== Telomerase protein component 1 (Tep1), Rattus norvegicus ==

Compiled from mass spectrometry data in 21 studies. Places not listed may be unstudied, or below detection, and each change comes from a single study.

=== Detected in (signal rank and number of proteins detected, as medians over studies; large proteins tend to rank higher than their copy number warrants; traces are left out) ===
biotube graft: no. 500 of 1600 (1 study)
NR8383 macrophages: no. 640 of 1300 (1 study)
NR8383 cells: no. 1200 of 3700 (2 studies, 580 to 1900)
cardiomyocytes: no. 1900 of 4200 (2 studies, 1700 to 2100)
heart: no. 2300 of 4600 (5 studies, 310 to 4200)
right atrium: no. 2500 of 5700 (1 study)
liver: no. 2100 of 3700 (2 studies, 2000 to 2200)
left atrium: no. 2600 of 5600 (1 study)
INS-1E cells: no. 3700 of 10000 (1 study)
left ventricle: no. 2800 of 5400 (1 study)
right ventricle: no. 3100 of 5300 (1 study)
kidney: no. 4000 of 7600 (2 studies, 3900 to 4100)
submandibular gland: no. 3200 of 4700 (1 study)
neurointermediate lobe of pituitary: no. 4500 of 7800 (1 study)

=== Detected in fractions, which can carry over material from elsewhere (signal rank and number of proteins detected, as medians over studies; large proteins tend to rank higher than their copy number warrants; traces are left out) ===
liver, microsomes: no. 930 of 5400 (1 study)

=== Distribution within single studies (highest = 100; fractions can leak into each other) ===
fractions of INS-1E cells: cytoplasm 100, whole 61, nucleus 24

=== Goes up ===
membrane-enriched fraction of rat L6 myoblast cell line differentiated into myotubes; 7-day myotubes vs undifferentiated myoblasts: 1.5x (n=3)

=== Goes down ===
neonatal rat ventricular myocytes in culture; Tbx18 transduction vs GFP transduction: 1.4x (n=5)

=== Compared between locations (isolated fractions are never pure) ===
Rattus norvegicus; cardiac fibroblasts vs cardiomyocytes: 2.2x lower (n=3)
Rattus norvegicus INS-1E cells; membrane fraction vs total lysate: quantified only in total (n=3)
Rattus norvegicus INS-1E cells; nucleus vs total lysate: 2.7x lower (n=3)
heart tissue of rats; right atrium vs right ventricle: 1.8x higher (n=3)